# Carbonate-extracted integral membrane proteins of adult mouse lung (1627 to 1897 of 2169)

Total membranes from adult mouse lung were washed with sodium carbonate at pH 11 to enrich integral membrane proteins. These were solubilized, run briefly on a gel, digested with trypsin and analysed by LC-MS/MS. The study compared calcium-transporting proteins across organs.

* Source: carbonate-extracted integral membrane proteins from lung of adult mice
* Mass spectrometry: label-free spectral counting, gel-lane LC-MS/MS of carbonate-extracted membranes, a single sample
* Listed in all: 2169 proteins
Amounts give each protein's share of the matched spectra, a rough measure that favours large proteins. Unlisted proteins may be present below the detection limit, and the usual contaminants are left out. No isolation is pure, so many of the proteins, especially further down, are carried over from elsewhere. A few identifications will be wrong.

| Rank | Gene | Amount (%) | Known location |
| --- | --- | --- | --- |
| 1627 | Ccny | 0.014 | cell membrane |
| 1628 | Emc3 | 0.014 | endoplasmic reticulum |
| 1629 | Vti1b | 0.014 | early endosome membrane and late endosome membrane |
| 1630 | Arhgef1 | 0.014 | cytoplasm and membrane |
| 1631 | Aldh7a1 | 0.014 | cytoplasm and cytosol |
| 1632 | Oxct1 | 0.014 | mitochondrion |
| 1633 | Pgam5 | 0.014 | mitochondrion |
| 1634 | Hspa12a | 0.014 | cytoplasm and nucleus |
| 1635 | Syvn1 | 0.014 | endoplasmic reticulum |
| 1636 | Pcbp1 | 0.014 | nucleus and cytoplasm |
| 1637 | Cask | 0.014 | nucleus and cytoplasm |
| 1638 | Ftl1 | 0.014 | cytoplasm and cytoplasmic vesicle |
| 1639 | Lemd2 | 0.014 | nucleus and cytoplasm |
| 1640 | Insr | 0.014 | cell membrane and recycling endosome membrane |
| 1641 | Psap | 0.014 | secreted and lysosome |
| 1642 | Atp6v1c1 | 0.014 | cytoplasmic vesicle and secretory vesicle |
| 1643 | Iars2 | 0.014 | mitochondrion |
| 1644 | Napg | 0.014 | membrane and Golgi |
| 1645 | Mpc1 | 0.014 | mitochondrion |
| 1646 | Abca9 | 0.014 | membrane |
| 1647 | Prkar1a | 0.014 | cell membrane |
| 1648 | Dnajb11 | 0.014 | endoplasmic reticulum |
| 1649 | Marchf5 | 0.014 | mitochondrion and endoplasmic reticulum |
| 1650 | Lpl | 0.014 | cell membrane and secreted |
| 1651 | Eif3l | 0.014 | cytoplasm |
| 1652 | Epb41l1 | 0.014 | cytoplasm and cytoskeleton |
| 1653 | Pdlim7 | 0.014 | cytoplasm and cytoskeleton |
| 1654 | Usp5 | 0.014 | cytoplasm and stress granule |
| 1655 | Fundc2 | 0.014 | mitochondrion and nucleus |
| 1656 | Erap1 | 0.014 | endoplasmic reticulum |
| 1657 | Maip1 | 0.014 | mitochondrion |
| 1658 | Pam | 0.014 | cytoplasmic vesicle and secretory vesicle membrane |
| 1659 | C2cd2 | 0.014 | membrane |
| 1660 | Pdhx | 0.014 | mitochondrion |
| 1661 | Rps6ka1 | 0.014 | nucleus and cytoplasm |
| 1662 | Eif2s3x | 0.014 | cytoplasm and cytosol |
| 1663 | Timm44 | 0.014 | mitochondrion |
| 1664 | Aldh4a1 | 0.014 | mitochondrion |
| 1665 | Rock2 | 0.014 | cytoplasm and cell membrane |
| 1666 | Atp6v1d | 0.014 | membrane and cytoplasmic vesicle |
| 1667 | Rab3a | 0.014 | cytoplasm and cytosol |
| 1668 | Fam20b | 0.011 | Golgi |
| 1669 | Camk2g | 0.011 | sarcoplasmic reticulum membrane |
| 1670 | Psmb1 | 0.011 | cytoplasm and nucleus |
| 1671 | Fmnl3 | 0.011 | cytoplasm and cell membrane |
| 1672 | Lpcat2 | 0.011 | endoplasmic reticulum and Golgi |
| 1673 | Sod3 | 0.011 | secreted and extracellular space |
| 1674 | Bpnt2 | 0.011 | Golgi |
| 1675 | Dnajc10 | 0.011 | endoplasmic reticulum |
| 1676 | Naxe | 0.011 | mitochondrion and secreted |
| 1677 | Cdc42ep1 | 0.011 | endomembrane system and cytoplasm |
| 1678 | Tmod3 | 0.011 | cytoplasm and cytoskeleton |
| 1679 | Lcn2 | 0.011 | secreted and cytoplasmic granule lumen |
| 1680 | Oas1a | 0.011 | cytoplasm and mitochondrion |
| 1681 | F2 | 0.011 |  |
| 1682 | Mfsd1 | 0.011 | lysosome |
| 1683 | Ankfy1 | 0.011 | cytoplasm and endosome membrane |
| 1684 | S1pr1 | 0.011 | cell membrane and endosome |
| 1685 | Lrat | 0.011 | endoplasmic reticulum and rough endoplasmic reticulum |
| 1686 | Steap4 | 0.011 | cell membrane and Golgi |
| 1687 | Ppic | 0.011 | cytoplasm |
| 1688 | Chmp6 | 0.011 | endomembrane system and endosome membrane |
| 1689 | Adid | 0.011 |  |
| 1690 | Rpl35 | 0.011 | cytoplasm |
| 1691 | Lamtor2 | 0.011 | late endosome membrane and lysosome |
| 1692 | Sec14l4 | 0.011 |  |
| 1693 | Ptpn11 | 0.011 | cytoplasm |
| 1694 | Abcc4 | 0.011 | basolateral cell membrane and apical cell membrane |
| 1695 | Gyg1 | 0.011 | cytoplasm and nucleus |
| 1696 | Cd44 | 0.011 | cell membrane and cell projection |
| 1697 | Osbpl5 | 0.011 | endoplasmic reticulum |
| 1698 | Gpr107 | 0.011 | cell membrane and Golgi |
| 1699 | Tex264 | 0.011 | endoplasmic reticulum and cytoplasmic vesicle |
| 1700 | Tmem19 | 0.011 | membrane |
| 1701 | Alg11 | 0.011 | endoplasmic reticulum |
| 1702 | Plcb4 | 0.011 |  |
| 1703 | Gclc | 0.011 |  |
| 1704 | Pls1 | 0.011 | cytoplasm and cell projection |
| 1705 | Spart | 0.011 | cytoplasm and midbody |
| 1706 | Rab33b | 0.011 | Golgi and preautophagosomal structure membrane |
| 1707 | Cox20 | 0.011 | mitochondrion |
| 1708 | Cmtm4 | 0.011 | membrane |
| 1709 | Rpl29 | 0.011 | cytoplasm |
| 1710 | Man1a2 | 0.011 | Golgi |
| 1711 | Pafah2 | 0.011 | cytoplasm and membrane |
| 1712 | Tmem119 | 0.011 | cell membrane and cytoplasm |
| 1713 | Ap3b1 | 0.011 | cytoplasmic vesicle and clathrin-coated vesicle membrane |
| 1714 | Selenos | 0.011 | endoplasmic reticulum and cytoplasm |
| 1715 | Crip1 | 0.011 |  |
| 1716 | Pdcd10 | 0.011 | cytoplasm and Golgi |
| 1717 | Clint1 | 0.011 | cytoplasm and perinuclear region |
| 1718 | Impa1 | 0.011 | cytoplasm |
| 1719 | Fmo4 | 0.011 | microsome membrane and endoplasmic reticulum |
| 1720 | Selenot | 0.011 | endoplasmic reticulum |
| 1721 | Lgals1 | 0.011 | secreted and extracellular space |
| 1722 | Alg10b | 0.011 | endoplasmic reticulum |
| 1723 | Txn | 0.011 | nucleus and cytoplasm |
| 1724 | Arf4 | 0.011 | Golgi and membrane |
| 1725 | Alox5ap | 0.011 | nucleus and endoplasmic reticulum |
| 1726 | Sigmar1 | 0.011 | nucleus and cytoplasmic vesicle |
| 1727 | Tmem205 | 0.011 | membrane |
| 1728 | Selenoi | 0.011 | endoplasmic reticulum |
| 1729 | Baiap2 | 0.011 | cytoplasm and membrane |
| 1730 | Pde8a | 0.011 |  |
| 1731 | Fut8 | 0.011 | Golgi |
| 1732 | Specc1 | 0.011 | nucleus and membrane |
| 1733 | Tgfbr2 | 0.011 | cell membrane and membrane raft |
| 1734 | Mcf2l | 0.011 | cytoplasm and cell membrane |
| 1735 | Jcad | 0.011 | cell junction and adherens junction |
| 1736 | Tnks1bp1 | 0.011 | nucleus and cytoplasm |
| 1737 | Slc27a3 | 0.011 | mitochondrion |
| 1738 | Sh3gl1 | 0.011 | cytoplasm and early endosome membrane |
| 1739 | Ephb4 | 0.011 | cell membrane |
| 1740 | Ces2c | 0.011 | microsome and endoplasmic reticulum |
| 1741 | Tagln | 0.011 | cytoplasm |
| 1742 | Dock7 | 0.011 | cell projection and axon |
| 1743 | Glul | 0.011 | cytoplasm and cytosol |
| 1744 | Sorcs2 | 0.011 | cell membrane and cell projection |
| 1745 | Exoc8 | 0.011 | cytoplasm and perinuclear region |
| 1746 | Pgam2 | 0.011 |  |
| 1747 | Cers5 | 0.011 | endoplasmic reticulum |
| 1748 | Phldb2 | 0.011 | cytoplasm and membrane |
| 1749 | Ndufv2 | 0.011 | mitochondrion |
| 1750 | Tgfbi | 0.011 | secreted and extracellular space |
| 1751 | Eif5a | 0.011 | cytoplasm and nucleus |
| 1752 | Retreg2 | 0.011 | endoplasmic reticulum |
| 1753 | Gpihbp1 | 0.011 | apical cell membrane and basolateral cell membrane |
| 1754 | Stab1 | 0.011 | membrane |
| 1755 | Apeh | 0.011 | cytoplasm |
| 1756 | Tmem100 | 0.011 | cell membrane and membrane |
| 1757 | Stip1 | 0.011 | cytoplasm and nucleus |
| 1758 | Sigirr | 0.011 | membrane |
| 1759 | Twf2 | 0.011 | cytoplasm and cytoskeleton |
| 1760 | Sbds | 0.011 | cytoplasm and nucleus |
| 1761 | Plin4 | 0.011 | cell membrane and cytoplasm |
| 1762 | Pdgfra | 0.011 | cell membrane and cell projection |
| 1763 | Isoc1 | 0.011 |  |
| 1764 | Slc22a23 | 0.011 | membrane |
| 1765 | Capza1 | 0.011 | cytoplasm and cytoskeleton |
| 1766 | Mgat1 | 0.011 | Golgi and cytoplasm |
| 1767 | Dhrs13 | 0.011 | secreted |
| 1768 | Zdhhc20 | 0.011 | Golgi and cell membrane |
| 1769 | Cyb561a3 | 0.011 | late endosome membrane and lysosome |
| 1770 | Ctdnep1 | 0.011 | endoplasmic reticulum and nucleus |
| 1771 | Akap1 | 0.011 | mitochondrion and endoplasmic reticulum |
| 1772 | Adh5 | 0.011 | cytoplasm |
| 1773 | Prkce | 0.011 | cytoplasm and cytoskeleton |
| 1774 | Coa3 | 0.011 | mitochondrion |
| 1775 | HC | 0.011 |  |
| 1776 | Pgls | 0.011 | cytoplasm |
| 1777 | Rab34 | 0.011 | cytoplasm and Golgi |
| 1778 | Ssr1 | 0.011 | endoplasmic reticulum |
| 1779 | Ndufv3 | 0.011 | mitochondrion |
| 1780 | Reep6 | 0.011 | endoplasmic reticulum and cytoplasmic vesicle |
| 1781 | Psmb10 | 0.011 | cytoplasm and nucleus |
| 1782 | Ablim1 | 0.011 | cytoplasm and cytoskeleton |
| 1783 | Mthfd1l | 0.011 | mitochondrion |
| 1784 | Arxes1 | 0.011 | endoplasmic reticulum |
| 1785 | Cfb | 0.011 | secreted and cell surface |
| 1786 | Rigi | 0.011 | cytoplasm and cell projection |
| 1787 | Scarb1 | 0.011 | cell membrane and membrane |
| 1788 | Kiaa0319l | 0.011 | cytoplasmic granule membrane and Golgi |
| 1789 | Elane | 0.011 |  |
| 1790 | Ifi47 | 0.011 |  |
| 1791 | Serpinf2 | 0.011 | secreted |
| 1792 | Cgnl1 | 0.011 | cell junction and tight junction |
| 1793 | Numb | 0.011 | cell membrane and endosome membrane |
| 1794 | Ppp2r2a | 0.011 |  |
| 1795 | Mrpl12 | 0.011 | mitochondrion |
| 1796 | Cd55 | 0.011 | cell membrane |
| 1797 | Dpysl3 | 0.011 | cytoplasm and cell projection |
| 1798 | H2-Q7 | 0.011 | membrane |
| 1799 | Tor4a | 0.011 | membrane |
| 1800 | Golm2 | 0.011 | membrane |
| 1801 | Ak3 | 0.011 | mitochondrion |
| 1802 | Ca1 | 0.011 | cytoplasm |
| 1803 | Ddb1 | 0.011 | cytoplasm and nucleus |
| 1804 | Rpl12 | 0.011 | cytoplasm |
| 1805 | Slc25a23 | 0.011 | mitochondrion |
| 1806 | Suclg2 | 0.011 | mitochondrion |
| 1807 | Wdfy1 | 0.011 | early endosome |
| 1808 | Emc7 | 0.011 | endoplasmic reticulum |
| 1809 | Ccdc168 | 0.011 |  |
| 1810 | Clcn7 | 0.011 | lysosome |
| 1811 | Mpv17 | 0.011 | mitochondrion |
| 1812 | Cers6 | 0.011 | endoplasmic reticulum |
| 1813 | Pdk3 | 0.011 | mitochondrion |
| 1814 | Slc9a6 | 0.011 | endosome membrane and recycling endosome membrane |
| 1815 | Psmc5 | 0.011 | cytoplasm and nucleus |
| 1816 | Sod2 | 0.011 | mitochondrion |
| 1817 | Tmem11 | 0.011 | mitochondrion |
| 1818 | mKIAA0024 | 0.011 |  |
| 1819 | Dsp | 0.011 | cell junction and desmosome |
| 1820 | Hspa4l | 0.011 | cytoplasm and nucleus |
| 1821 | Rpl36a | 0.011 | cytoplasm |
| 1822 | Pkd2 | 0.011 | cell projection and cilium membrane |
| 1823 | Arpc1a | 0.011 | cytoplasm and cytoskeleton |
| 1824 | Prps1 | 0.011 |  |
| 1825 | Tmem175 | 0.011 | endosome membrane and lysosome |
| 1826 | Prdx4 | 0.011 | cytoplasm and endoplasmic reticulum |
| 1827 | B4galt1 | 0.011 | Golgi and cell membrane |
| 1828 | Tgfb1i1 | 0.011 | cell junction and focal adhesion |
| 1829 | Ssr3 | 0.011 | endoplasmic reticulum |
| 1830 | Exoc5 | 0.011 | cytoplasm and midbody |
| 1831 | Rpl11 | 0.011 | nucleus and nucleolus |
| 1832 | Plgrkt | 0.011 | cell membrane |
| 1833 | Cyrib | 0.011 | membrane and mitochondrion |
| 1834 | Pycr2 | 0.011 | cytoplasm and mitochondrion |
| 1835 | Rap2a | 0.011 | midbody and cell projection |
| 1836 | Spns2 | 0.011 | cell membrane and endosome membrane |
| 1837 | Ap3m1 | 0.011 | Golgi and cytoplasmic vesicle membrane |
| 1838 | Acaca | 0.011 | cytoplasm and cytosol |
| 1839 | Clec1a | 0.011 | membrane |
| 1840 | Lamp3 | 0.011 | cell surface and lysosome |
| 1841 | Serping1 | 0.011 | secreted |
| 1842 | Ube2j1 | 0.011 | endoplasmic reticulum |
| 1843 | Sec24c | 0.011 |  |
| 1844 | Gna14 | 0.011 |  |
| 1845 | Dnm1 | 0.011 | cell membrane and membrane |
| 1846 | Pex11a | 0.011 | peroxisome |
| 1847 | Slc15a4 | 0.011 | lysosome and endosome membrane |
| 1848 | Rpl34 | 0.011 | cytoplasm and cytosol |
| 1849 | Tpcn1 | 0.011 | lysosome and endosome membrane |
| 1850 | Fundc1 | 0.011 | mitochondrion |
| 1851 | Ighv1-72 | 0.011 |  |
| 1852 | Otub1 | 0.011 | cytoplasm |
| 1853 | Sec61b | 0.011 | endoplasmic reticulum |
| 1854 | Acot7 | 0.011 | cytoplasm and cytosol |
| 1855 | Oxsr1 | 0.011 | cytoplasm |
| 1856 | Mapt | 0.011 | cytoplasm and cytosol |
| 1857 | Hbb-b1 | 0.011 |  |
| 1858 | Ly6c1 | 0.011 | cell membrane |
| 1859 | Rpl37a | 0.011 | cytoplasm |
| 1860 | Tuba1a | 0.011 | cytoplasm and cytoskeleton |
| 1861 | Arcn1 | 0.011 | cytoplasm and Golgi |
| 1862 | Git2 | 0.011 |  |
| 1863 | Spr | 0.011 | cytoplasm |
| 1864 | Fcgr2 | 0.011 | cell membrane and cytoplasm |
| 1865 | Wdr37 | 0.011 | cytoplasm and nucleus |
| 1866 | Ghdc | 0.011 | endoplasmic reticulum and nucleus |
| 1867 | Akr1b10 | 0.011 |  |
| 1868 | Olfm4 | 0.011 | secreted and extracellular space |
| 1869 | Ergic2 | 0.011 | endoplasmic reticulum and Golgi |
| 1870 | Eml2 | 0.011 | cytoplasm and cytoskeleton |
| 1871 | Rnpep | 0.011 | secreted |
| 1872 | Gimap5 | 0.011 | lysosome and endosome |
| 1873 | Baiap2l1 | 0.011 | cytoplasm and cytoskeleton |
| 1874 | Bag5 | 0.011 |  |
| 1875 | Creld1 | 0.011 | membrane |
| 1876 | Tars1 | 0.011 | cytoplasm |
| 1877 | Clec1b | 0.011 | membrane |
| 1878 | Rps15a | 0.011 | cytoplasm and nucleus |
| 1879 | Prkci | 0.011 | cytoplasm and membrane |
| 1880 | Uqcrh | 0.011 | mitochondrion |
| 1881 | Ubxn4 | 0.011 | endoplasmic reticulum and nucleus |
| 1882 | Plscr2 | 0.011 | membrane |
| 1883 | Plp2 | 0.011 | membrane |
| 1884 | Tomm40l | 0.011 | mitochondrion |
| 1885 | Park7 | 0.011 | cell membrane and cytoplasm |
| 1886 | Ctsh | 0.011 | lysosome |
| 1887 | Syngr2 | 0.011 | cytoplasmic vesicle membrane and cytoplasmic vesicle |
| 1888 | Hspe1 | 0.011 | mitochondrion |
| 1889 | Rcn2 | 0.011 | endoplasmic reticulum |
| 1890 | Itgad | 0.011 | membrane |
| 1891 | Suclg1 | 0.011 | mitochondrion |
| 1892 | Slc4a2 | 0.011 | apical cell membrane and basolateral cell membrane |
| 1893 | Snx25 | 0.0082 | endosome membrane |
| 1894 | Spata18 | 0.0082 | cytoplasm and cytosol |
| 1895 | Col4a5 | 0.0082 |  |
| 1896 | Spag9 | 0.0082 | cytoplasm and perinuclear region |
| 1897 | Mlf1 | 0.0082 | cytoplasm and nucleus |